== CAR 22:1 ==

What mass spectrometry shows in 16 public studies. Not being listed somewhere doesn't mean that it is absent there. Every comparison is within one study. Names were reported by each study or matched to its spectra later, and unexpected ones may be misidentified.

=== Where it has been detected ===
  liver (Mus musculus); 3 studies
  left ventricle (Homo sapiens); 2 studies
  skeletal muscle (Mus musculus); 2 studies
  cerebral cortex (Mus musculus); 2 studies
  heart (Mus musculus); 2 studies
  skeletal muscle (Danio rerio); 1 study
  embryo (Danio rerio); 1 study
  intestinal lumen (Homo sapiens); 1 study
  stool (Homo sapiens); 1 study
  superior frontal grey matter (Homo sapiens); 1 study
  superior frontal white matter (Homo sapiens); 1 study
  superior parietal grey matter (Homo sapiens); 1 study
  superior parietal white matter (Homo sapiens); 1 study
  CAL-120 cells (Homo sapiens); 1 study
  HCC1806 cells (Homo sapiens); 1 study
  Hs 578T cells (Homo sapiens); 1 study
  MCF7 cells (Homo sapiens); 1 study
  MDA-MB-231 cells (Homo sapiens); 1 study
  MDA-MB-468 cells (Homo sapiens); 1 study
  SUM159PT cells (Homo sapiens); 1 study
  BT-474 cells (Homo sapiens); 1 study
  temporal cortex (Brodmann area 38) (Homo sapiens); 1 study
  ear skin (Mus musculus); 1 study
  feces (Mus musculus); 1 study
  kidney (Mus musculus); 1 study
  lung (Mus musculus); 1 study
  blood plasma (Mus musculus); 1 study
  blood serum (Rattus norvegicus); 1 study

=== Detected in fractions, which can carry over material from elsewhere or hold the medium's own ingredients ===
  BT-474 cells, culture medium (Homo sapiens); 1 study
  frontal cortex, extracellular vesicles (Homo sapiens); 1 study

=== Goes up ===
  Dars2 knockout vs control, both Dars2 fl/fl mice given tamoxifen — intestinal epithelial cells from the proximal small intestine of adult Dars2 fl/fl mice — 2100x (n=8)
  Fads2 knockout vs wild type — liver of 8-10 week old male C57BL/6J mice — 3.5x (n=3)

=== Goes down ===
  cerulenin (IC50, 48 h) vs control — human HCT 116 colorectal cancer spheroids — 2.8x (n=5)